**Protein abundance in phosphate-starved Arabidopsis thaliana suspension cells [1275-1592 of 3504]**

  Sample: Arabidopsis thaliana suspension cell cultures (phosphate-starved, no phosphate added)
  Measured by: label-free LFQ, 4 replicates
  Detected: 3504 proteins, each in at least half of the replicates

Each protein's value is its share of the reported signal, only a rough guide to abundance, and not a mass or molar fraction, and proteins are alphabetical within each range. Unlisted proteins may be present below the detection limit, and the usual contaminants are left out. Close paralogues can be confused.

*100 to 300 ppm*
  ARP4 – Actin-related protein 4 [Q84M92]
  At1g79010 – NADH dehydrogenase [ubiquinone] iron-sulfur protein 8-A, mitochondrial [Q42599]
  AT2G21250 – NAD(P)-linked oxidoreductase superfamily protein
  At2g42690 – Phospholipase A1-IIdelta [Q9SJI7]
  AT3G08030 – DNA-directed RNA polymerase subunit beta (Protein of unknown function%2C DUF642)
  At3g15980 – Coatomer subunit beta'-3 [Q8L828]
  AT3G56130 – biotin/lipoyl attachment domain-containing protein
  AT3G61540.1 – alpha/beta-Hydrolases superfamily protein
  AT4G16450.2 – NADH-ubiquinone oxidoreductase
  BAS1 – 2-Cys peroxiredoxin BAS1, chloroplastic [Q96291]
  BIG2 – Brefeldin A-inhibited guanine nucleotide-exchange protein 2 [Q9LZX8]
  BSK7 – Serine/threonine-protein kinase BSK7 [F4I3M3]
  CALS10 – Callose synthase 10 [Q9SJM0]
  DAPB1 – 4-hydroxy-tetrahydrodipicolinate reductase 1, chloroplastic [O80574]
  DEGP7 – Protease Do-like 7 [Q8RY22]
  DEK4 – DEK domain-containing chromatin-associated protein 4 [F4K4Y5]
  FAP1 – Fatty-acid-binding protein 1 [Q9M1X2]
  FEN1 – Flap endonuclease 1 [O65251]
  FSD1 – Superoxide dismutase [Fe] 1, chloroplastic [P21276]
  FTSZ2-1 – Cell division protein FtsZ homolog 2-1, chloroplastic [O82533]
  GDPDL3 – Glycerophosphodiester phosphodiesterase GDPDL3 [Q9SZ11]
  GET3C – ATPase GET3C [Q5XF80]
  GLX2-4 – Probable hydroxyacylglutathione hydrolase 2, chloroplastic [Q8LDW8]
  IMPA3 – Importin subunit alpha-3 [O04294]
  MAP65-1 – 65-kDa microtubule-associated protein 1 [Q9FLP0]
  MPPalpha2 – Probable mitochondrial-processing peptidase subunit alpha-2, chloroplastic/mitochondrial [O04308]
  MSI2 – WD-40 repeat-containing protein MSI2 [O22468]
  NRPB2 – DNA-directed RNA polymerase II subunit 2 [P38420]
  PSAT2 – Phosphoserine aminotransferase 2, chloroplastic [Q9SHP0]
  PYR4 – Dihydroorotase, mitochondrial [O04904]
  RPL12C/RPL12A – Large ribosomal subunit protein bL12cx [P36212]
  RPS7B – Small ribosomal subunit protein eS7y [Q9M885]
  RTNLB2 – Reticulon-like protein B2 [Q9SUT9]
  SCL30 – Serine/arginine-rich SC35-like splicing factor SCL30 [Q8L3X8]
  SPT16 – FACT complex subunit SPT16 [O82491]
  SYNC3 – Asparagine--tRNA ligase, cytoplasmic 3 [Q9SSK1]
  THIC – Phosphomethylpyrimidine synthase, chloroplastic [O82392]
  VIP3 – WD repeat-containing protein VIP3 [Q9SZQ5]
  VTI11 – Vesicle transport v-SNARE 11 [Q9SEL6]

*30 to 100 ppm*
  AAE17 – Probable acyl-activating enzyme 17, peroxisomal [F4KBF3]
  ABCE2 – ABC transporter E family member 2 [Q8LPJ4]
  ACA1 – Calcium-transporting ATPase 1 [Q37145]
  ACCT2 – Acetyl-CoA acetyltransferase 2 [Q8S4Y1]
  ACP1 – Acyl carrier protein 1, chloroplastic [P11829]
  ACP4 – Acyl carrier protein 4, chloroplastic [Q9SW21]
  ADF2 – Actin-depolymerizing factor 2 [Q39251]
  ADT2 – Arogenate dehydratase/prephenate dehydratase 2, chloroplastic [Q9SSE7]
  AHA3 – ATPase 3, plasma membrane-type [P20431]
  AIG2A – Protein AIG2 A [P54121]
  ALA2 – Phospholipid-transporting ATPase 2 [P98205]
  ALDH3I1 – Aldehyde dehydrogenase family 3 member I1, chloroplastic [Q8W033]
  AMPD – AMP deaminase [O80452]
  AP2M – AP-2 complex subunit mu [O23140]
  AP4M – AP-4 complex subunit mu [Q9SB50]
  ARP7 – Actin-related protein 7 [Q8L4Y5]
  AT1G02080 – transcription regulator
  AT1G03110.1 – Transducin/WD40 repeat-like superfamily protein
  AT1G04850 – ubiquitin-associated (UBA)/TS-N domain-containing protein
  At1g14650 – Probable splicing factor 3A subunit 1 [Q8RXF1]
  AT1G15060 – alpha/beta hydrolase family protein
  At1g15730 – Cobalamin biosynthesis CobW-like protein [AT1G15730]
  At1g16350 – Inosine-5'-monophosphate dehydrogenase 2 [Q9SA34]
  At1g17710 – Inorganic pyrophosphatase 2 [Q9FZ62]
  AT1G29370 – RNA polymerase II degradation factor-like protein (DUF1296)
  At1g29470 – Probable methyltransferase PMT24 [Q6NPR7]
  At1g30630 – Coatomer subunit epsilon-1 [Q9SA78]
  At1g31730 – AP-4 complex subunit epsilon [Q8L7A9]
  AT1G33590 – Leucine-rich repeat (LRR) family protein
  AT1G36280 – L-Aspartase-like family protein
  AT1G36390.2 – Co-chaperone GrpE family protein
  AT1G45688.1 – transmembrane protein
  At1g48610 – Putative DNA-binding protein At1g48610 [Q94AD1]
  At1g52740/At4g13570/H2AV/… – Probable histone H2A variant 3 [Q9C944]
  At1g58280 – Phosphoglycerate mutase-like protein 2 [F4IBB2]
  At1g67680 – SRP72 RNA-binding domain-containing protein [AT1G67680]
  AT1G70570 – anthranilate phosphoribosyltransferase
  AT1G76010 – Alba DNA/RNA-binding protein
  At1g77550 – tubulin-tyrosine ligase [AT1G77550]
  At1g79990 – Coatomer subunit beta'-1 [Q9CAA0]
  At1g80270 – Pentatricopeptide repeat-containing protein At1g80270, mitochondrial [Q9C977]
  AT2G04520 – Nucleic acid-binding%2C OB-fold-like protein
  AT2G04650 – ADP-glucose pyrophosphorylase family protein
  AT2G14880 – SWIB/MDM2 domain superfamily protein
  At2g18110 – Elongation factor 1-delta 2 [Q9SI20]
  At2g20690 – lumazine-binding family protein [AT2G20690]
  AT2G21270 – ubiquitin fusion degradation 1
  AT2G21385 – Uncharacterized protein
  At2g21640 – marker for oxidative stress response protein [AT2G21640]
  At2g23930 – Probable small nuclear ribonucleoprotein G [O82221]
  At2g25280 – AmmeMemoRadiSam system protein B [AT2G25280]
  At2g31725 – FAM136A-like protein (DUF842) [AT2G31725]
  At2g33840 – Tyrosine--tRNA ligase 1, cytoplasmic [Q8S9J2]
  At2g42710 – Ribosomal protein L1p/L10e family [AT2G42710]
  At2g44050 – 6,7-dimethyl-8-ribityllumazine synthase, chloroplastic [O80575]
  At2g44525 – NADH dehydrogenase ubiquinone 1 alpha subcomplex assembly factor-like protein (DUF498/DUF598) [AT2G44525]
  At2g44640 – TRIGALACTOSYLDIACYLGLYCEROL-like protein [AT2G44640]
  At2g45060 – alanine-tRNA ligase [AT2G45060]
  At2g46900 – transcription factor-like protein [AT2G46900]
  At3g01800 – Ribosome recycling factor [AT3G01800]
  AT3G02200 – Proteasome component (PCI) domain protein
  At3g03100 – Probable NADH dehydrogenase [ubiquinone] 1 alpha subcomplex subunit 12 [Q9M9M9]
  AT3G05900 – neurofilament protein-like protein
  AT3G12670.1 – CTP synthase family protein
  AT3G18035.1 – winged-helix DNA-binding transcription factor family protein
  At3g18410 – NADH dehydrogenase [ubiquinone] 1 beta subcomplex subunit 10-B [Q94C12]
  At3g21140 – Pyridoxamine 5-phosphate oxidase family protein [AT3G21140]
  At3g23300 – Probable methyltransferase PMT1 [Q8H118]
  AT3G25150 – Nuclear transport factor 2 (NTF2) family protein with RNA binding (RRM-RBD-RNP motifs) domain-containing protein
  At3g46100 – Histidine--tRNA ligase, chloroplastic/mitochondrial [O82413]
  AT3G52390 – TatD related DNase
  AT3G54440 – glycoside hydrolase family 2 protein
  At3g59020 – Importin beta-like SAD2 homolog [F4J738]
  AT3G60340 – alpha/beta-Hydrolases superfamily protein
  AT3G63260 – Protein kinase superfamily protein
  At4g09520 – Cofactor-independent phosphoglycerate mutase [AT4G09520]
  At4g10480 – Nascent polypeptide-associated complex subunit alpha-like protein 4 [Q9SZY1]
  At4g16800 – Probable enoyl-CoA hydratase 2, mitochondrial [F4JML5]
  At4g23885 – Uncharacterized protein [AT4G23885]
  At4g27720.1 – Major facilitator superfamily protein [AT4G27720.1]
  AT4G31340 – myosin heavy chain-like protein
  At4g32285 – Probable clathrin assembly protein At4g32285 [Q8S9J8]
  At4g32605 – Mitochondrial glycoprotein family protein [AT4G32605]
  At4g33400 – Vacuolar import/degradation%2C Vid27-related protein [AT4G33400]
  At4g34920 – PLC-like phosphodiesterases superfamily protein [AT4G34920]
  At5g07340 – Calnexin homolog 2 [Q38798]
  At5g08100 – Isoaspartyl peptidase/L-asparaginase 1 [P50287]
  At5g12410 – THUMP domain-containing protein [AT5G12410]
  At5g16450 – Putative 4-hydroxy-4-methyl-2-oxoglutarate aldolase 2 [Q9FFE0]
  AT5G22460.3 – alpha/beta-Hydrolases superfamily protein
  AT5G22480 – ZPR1 zinc-finger domain protein
  At5g24710 – Transducin/WD40 repeat-like superfamily protein [AT5G24710]
  AT5G24810 – ABC1 family protein
  At5g38890 – Nucleic acid-binding%2C OB-fold-like protein [AT5G38890]
  AT5G40490.2 – RNA-binding (RRM/RBD/RNP motifs) family protein
  AT5G42220 – Ubiquitin-like superfamily protein
  At5g43830 – aluminum induced protein with YGL and LRDR motifs [AT5G43830]
  AT5G44500 – Small nuclear ribonucleoprotein family protein
  AT5G44730 – Haloacid dehalogenase-like hydrolase (HAD) superfamily protein
  AT5G45170 – Haloacid dehalogenase-like hydrolase (HAD) superfamily protein
  At5g53140 – Probable protein phosphatase 2C 76 [Q94AT1]
  AT5G54100.1 – SPFH/Band 7/PHB domain-containing membrane-associated protein family
  At5g57330 – Galactose mutarotase-like superfamily protein [AT5G57330]
  AT5G61220 – LYR family of Fe/S cluster biogenesis protein
  AT5G61510 – GroES-like zinc-binding alcohol dehydrogenase family protein
  At5g66720 – Probable protein phosphatase 2C 80 [Q9LVQ8]
  AT5G66920.1 – SKU5 similar 17
  ATJ2 – Chaperone protein dnaJ 2 [P42825]
  ATPC1 – ATP synthase gamma chain 1, chloroplastic [Q01908]
  BCAT5 – Branched-chain-amino-acid aminotransferase 5, chloroplastic [Q9FYA6]
  BSL1 – Serine/threonine-protein phosphatase BSL1 [Q8L7U5]
  CBSCBS2 – SNF1-related protein kinase regulatory subunit gamma-1-like [Q9CAR3]
  CBSCBSPB3 – CBS domain-containing protein CBSCBSPB3 [Q9LF97]
  CEQORH – Chloroplast envelope quinone oxidoreductase homolog [Q9SV68]
  CGR2 – Probable pectin methylesterase CGR2 [Q9M2Y6]
  CIB22 – NADH dehydrogenase [ubiquinone] 1 beta subcomplex subunit 9 [Q945M1]
  CLB – Calcium-dependent lipid-binding protein [Q9LEX1]
  CLPP5 – ATP-dependent Clp protease proteolytic subunit 5, chloroplastic [Q9S834]
  CLPR4 – ATP-dependent Clp protease proteolytic subunit-related protein 4, chloroplastic [Q8LB10]
  CLPT1 – ATP-dependent Clp protease ATP-binding subunit CLPT1, chloroplastic [Q93WL3]
  COX6A – Cytochrome c oxidase subunit 6a, mitochondrial [Q9T070]
  COX6B-1 – Cytochrome c oxidase subunit 6b-1 [Q9S7L9]
  CP31A – 31 kDa ribonucleoprotein, chloroplastic [Q04836]
  CPN60B1 – Chaperonin 60 subunit beta 1, chloroplastic [P21240]
  CSN1 – COP9 signalosome complex subunit 1 [P45432]
  CYP19-2 – Peptidyl-prolyl cis-trans isomerase CYP19-2 [Q9SKQ0]
  DCD – Bifunctional D-cysteine desulfhydrase/1-aminocyclopropane-1-carboxylate deaminase, mitochondrial [F4HYF3]
  DELTA-OAT – Ornithine aminotransferase, mitochondrial [Q9FNK4]
  DGS1 – Protein DGS1, mitochondrial [Q8GUK1]
  DJ1B – Protein DJ-1 homolog B [Q9MAH3]
  DRP1E – Phragmoplastin DRP1E [Q9FNX5]
  DRP3A – Dynamin-related protein 3A [Q8S944]
  DVR – Divinyl chlorophyllide a 8-vinyl-reductase, chloroplastic [Q1H537]
  ECA2 – Calcium-transporting ATPase 2, endoplasmic reticulum-type [O23087]
  ECR1 – NEDD8-activating enzyme E1 catalytic subunit [O65041]
  EDD1 – Glycine--tRNA ligase, chloroplastic/mitochondrial 2 [Q8L785]
  EIF(ISO)4E – Eukaryotic translation initiation factor isoform 4E [O04663]
  EIF2A – Eukaryotic translation initiation factor 2 subunit alpha [Q9FE78]
  EIF4E1 – Eukaryotic translation initiation factor 4E-1 [O23252]
  ENODL17 – Early nodulin-like protein 17 [Q39131]
  ERDJ2A – DnaJ protein ERDJ2A [Q0WT48]
  ERDJ3B – DnaJ protein ERDJ3B [Q9LZK5]
  FAAH – Fatty acid amide hydrolase [Q7XJJ7]
  FAHD1 – Oxaloacetate tautomerase FAHD1, mitochondrial [Q93ZE5]
  FER – Receptor-like protein kinase FERONIA [Q9SCZ4]
  FHY – Bifunctional riboflavin kinase/FMN phosphatase [Q84MD8]
  FIS1A – Mitochondrial fission 1 protein A [Q9M1J1]
  FKBP12 – Peptidyl-prolyl cis-trans isomerase FKBP12 [Q8LGG0]
  FLK – Flowering locus K homology domain [Q9SR13]
  FYPP1/FYPP3 – Phytochrome-associated serine/threonine-protein phosphatase 1 [Q9SX52]
  GAMMA-ADR – AP-1 complex subunit gamma-1 [Q84K16]
  GEBPL – GLABROUS1 enhancer-binding protein-like [Q9SB42]
  GFA2 – Chaperone protein dnaJ GFA2, mitochondrial [Q8GWW8]
  GGCT2;3 – Gamma-glutamylcyclotransferase 2-3 [Q84QC1]
  GLB1 – Nitrogen regulatory protein P-II homolog [Q9ZST4]
  GLTP1 – Glycolipid transfer protein 1 [O22797]
  GLU2 – Ferredoxin-dependent glutamate synthase 2, chloroplastic [Q9T0P4]
  GRXS15 – Monothiol glutaredoxin-S15, mitochondrial [Q8LBK6]
  GSTF8 – Glutathione S-transferase F8, chloroplastic [Q96266]
  HCF101 – Fe-S cluster assembly factor HCF101, chloroplastic [Q6STH5]
  HCF136 – Photosystem II stability/assembly factor HCF136, chloroplastic [O82660]
  HIR3 – Hypersensitive-induced response protein 3 [Q9SRH6]
  HIT4 – Protein HEAT INTOLERANT 4 [A2RVJ8]
  HLB1 – Protein HLB1 [Q9FHY8]
  HOL3 – Probable thiol methyltransferase 2 [Q6AWU6]
  ICDH – Peroxisomal isocitrate dehydrogenase [NADP] [Q9SLK0]
  IDH2 – Isocitrate dehydrogenase [NAD] regulatory subunit 2, mitochondrial [P93032]
  ILL4 – IAA-amino acid hydrolase ILR1-like 4 [O04373]
  IPP2 – Isopentenyl-diphosphate Delta-isomerase II, chloroplastic [Q42553]
  ITPK4 – Inositol 1,3,4-trisphosphate 5/6-kinase 4 [O80568]
  KDSB – 3-deoxy-manno-octulosonate cytidylyltransferase, mitochondrial [Q9C920]
  LACS9 – Long chain acyl-CoA synthetase 9, chloroplastic [Q9CAP8]
  LCD – L-cysteine desulfhydrase [Q9M1R1]
  LRX3 – Leucine-rich repeat extensin-like protein 3 [Q9T0K5]
  LSM7 – Sm-like protein LSM7 [Q9SI54]
  MBS2 – Protein METHYLENE BLUE SENSITIVITY 2 [Q9FFD8]
  MORF5 – Multiple organellar RNA editing factor 5, chloroplastic/mitochondrial [Q9C7Y2]
  MSR2 – Protein MANNAN SYNTHESIS-RELATED 2 [Q0WPA5]
  MSR4 – Peptide methionine sulfoxide reductase A4, chloroplastic [P54150]
  MTN1 – 5'-methylthioadenosine nucleosidase [Q9T0I8]
  NAP1;3 – Nucleosome assembly protein 1;3 [Q94K07]
  NLP2 – Deaminated glutathione amidase, chloroplastic/cytosolic [Q94JV5]
  NMT1 – Phosphoethanolamine N-methyltransferase 1 [Q9FR44]
  NPF8.3 – Protein NRT1/ PTR FAMILY 8.3 [P46032]
  NSF – Vesicle-fusing ATPase [Q9M0Y8]
  NSN1 – Guanine nucleotide-binding protein-like NSN1 [Q9M8Z5]
  NSP5 – Thiohydroximate-O-sulfate sulfur/sulfate-lyase (nitrile-forming) NSP5 [Q93XW5]
  NUCL2 – Nucleolin 2 [Q1PEP5]
  NUP1 – Nuclear pore complex protein NUP1 [Q9CAF4]
  NUP205 – Nuclear pore complex protein NUP205 [F4KBW6]
  OEP61 – Outer envelope protein 61 [B7ZWR6]
  OPR1 – 12-oxophytodienoate reductase 1 [Q8LAH7]
  ORP3C – Oxysterol-binding protein-related protein 3C [Q93Y40]
  OST1B – Dolichyl-diphosphooligosaccharide--protein glycosyltransferase subunit 1B [Q9ZUA0]
  OVA1 – Methionine--tRNA ligase, chloroplastic/mitochondrial [Q9M2T9]
  OVA5 – Lysine--tRNA ligase, chloroplastic/mitochondrial [Q9LJE2]
  P5CSB – Delta-1-pyrroline-5-carboxylate synthase B [P54888]
  PABN1 – Polyadenylate-binding protein 1 [Q93VI4]
  PAP24 – Probable inactive purple acid phosphatase 24 [Q8H1R2]
  PAP26 – Bifunctional purple acid phosphatase 26 [Q949Y3]
  PAP3 – Probable plastid-lipid-associated protein 3, chloroplastic [O82291]
  PAPP5 – Serine/threonine-protein phosphatase 5 [Q84XU2]
  PATL1 – Patellin-1 [Q56WK6]
  PATL2 – Patellin-2 [Q56ZI2]
  PCS1 – Glutathione gamma-glutamylcysteinyltransferase 1 [Q9S7Z3]
  PDIL1-3 – Protein disulfide isomerase-like 1-3 [Q8VX13]
  PDR2 – Probable manganese-transporting ATPase PDR2 [Q9LT02]
  PETs – Polyprotein of EF-Ts, chloroplastic [Q9SZD6]
  PFD1 – Prefoldin subunit 1 [Q94AF7]
  PFD6 – Prefoldin subunit 6 [Q2HIK4]
  PGIP2 – Polygalacturonase inhibitor 2 [Q9M5J8]
  PMK – Phosphomevalonate kinase, peroxisomal [Q9C6T1]
  PNP2 – Polyribonucleotide nucleotidyltransferase 2, mitochondrial [Q9S7G6]
  PP2AA1 – Serine/threonine-protein phosphatase 2A 65 kDa regulatory subunit A alpha isoform [Q38845]
  PPA2 – Soluble inorganic pyrophosphatase 2 [P21216]
  PPR336 – Small ribosomal subunit protein mS86 (rPPR1) [Q8LE47]
  PRP19B – Pre-mRNA-processing factor 19 homolog 2 [O22785]
  PRP39-1 – Pre-mRNA-processing factor 39-1 [Q93ZR3]
  PRS1 – Ribose-phosphate pyrophosphokinase 1, chloroplastic [Q42581]
  PTP1 – Protein-tyrosine-phosphatase PTP1 [O82656]
  PVA11 – Vesicle-associated protein 1-1 [Q8VZ95]
  PYD2 – Dihydropyrimidinase [Q9FMP3]
  PYR1 – Abscisic acid receptor PYR1 [O49686]
  RABB1C – Ras-related protein RABB1c [P92963]
  RABF2B/RABF2A – Ras-related protein RABF2b [Q9SN68]
  RABG3A – Ras-related protein RABG3a [Q948K8]
  RANBP1C – Ran-binding protein 1 homolog c [P92985]
  RBG3 – Glycine-rich RNA-binding protein 3, mitochondrial [Q9FNR1]
  RBP45C – Polyadenylate-binding protein RBP45C [Q93W34]
  RCCR – Red chlorophyll catabolite reductase, chloroplastic [Q8LDU4]
  REP – Rab escort protein 1 [Q8LLD4]
  RFC5 – Replication factor C subunit 5 [Q9CAQ8]
  RGTA1 – Geranylgeranyl transferase type-2 subunit alpha 1 [Q8VYB7]
  RH20 – DEAD-box ATP-dependent RNA helicase 20 [Q9C718]
  RH7 – DEAD-box ATP-dependent RNA helicase 7 [Q39189]
  RHD3 – Protein ROOT HAIR DEFECTIVE 3 [P93042]
  RPA2A – Replication protein A 32 kDa subunit A [Q9ZQ19]
  RPE – Ribulose-5-phosphate-3-epimerase, chloroplastic [Q9SAU2]
  RPL19C – Large ribosomal subunit protein eL19y [P49693]
  RPN3B – 26S proteasome non-ATPase regulatory subunit 3 homolog B [Q9LQR8]
  RPS14C – Small ribosomal subunit protein uS11x [P42036]
  RPS16B – Small ribosomal subunit protein uS9y [Q9M8X9]
  RPS23B/RPS23A – Small ribosomal subunit protein uS12y [P49201]
  RRP5 – rRNA biogenesis protein RRP5 [F4J8K6]
  SAE2 – SUMO-activating enzyme subunit 2 [Q9SJT1]
  SCPL49 – Serine carboxypeptidase-like 49 [P32826]
  SEC13B – Protein transport protein SEC13 homolog B [O64740]
  SMD3B – Small nuclear ribonucleoprotein SmD3b [Q9LM92]
  SOX – Sulfite oxidase [Q9S850]
  SPP – Stromal processing peptidase, chloroplastic [Q9FIH8]
  SPP2 – Probable sucrose-phosphatase 2 [Q9SJ66]
  SPS2 – Probable sucrose-phosphate synthase 2 [Q9FY54]
  SRP-54C/SRP-54B – Signal recognition particle subunit SRP54 3 [P49967]
  SSL12 – Protein STRICTOSIDINE SYNTHASE-LIKE 12 [P94111]
  STP13 – Sugar transport protein 13 [Q94AZ2]
  STT3A – Dolichyl-diphosphooligosaccharide--protein glycosyltransferase subunit STT3A [Q93ZY3]
  STT3B – Dolichyl-diphosphooligosaccharide--protein glycosyltransferase subunit STT3B [Q9FX21]
  SUS3 – Sucrose synthase 3 [Q9M111]
  SYP121 – Syntaxin-121 [Q9ZSD4]
  SYP71 – Syntaxin-71 [Q9SF29]
  TIF3H1 – Eukaryotic translation initiation factor 3 subunit H [Q9C5Z2]
  TOC132 – Translocase of chloroplast 132, chloroplastic [Q9SLF3]
  TOM5 – Mitochondrial import receptor subunit TOM5 homolog [Q9SD80]
  TPS7 – Probable alpha,alpha-trehalose-phosphate synthase [UDP-forming] 7 [Q9LMI0]
  TRX5 – Thioredoxin H5 [Q39241]
  U2A' – U2 small nuclear ribonucleoprotein A' [P43333]
  UBC36 – Ubiquitin-conjugating enzyme E2 36 [Q9FZ48]
  UGE1 – Bifunctional UDP-glucose 4-epimerase and UDP-xylose 4-epimerase 1 [Q42605]
  UP3 – Stress-response A/B barrel domain-containing protein UP3 [Q9SIP1]
  UPP – Uracil phosphoribosyltransferase, chloroplastic [Q9M336]
  USP – UDP-sugar pyrophosphorylase [Q9C5I1]
  VEP1 – 3-oxo-Delta(4,5)-steroid 5-beta-reductase [Q9STX2]
  VPS26B – Vacuolar protein sorting-associated protein 26B [Q9T091]
  VPS51 – Vacuolar protein sorting-associated protein 51 homolog [Q0WQ75]
  VPS53 – Vacuolar protein sorting-associated protein 53 A [Q0WQF4]
  VSR1 – Vacuolar-sorting receptor 1 [P93026]
  WPP2 – WPP domain-containing protein 2 [Q9C500]
  XTH18/XTH17/XTH19 – Probable xyloglucan endotransglucosylase/hydrolase protein 18 [Q9M0D2]
  XYLA – Xylose isomerase [Q9FKK7]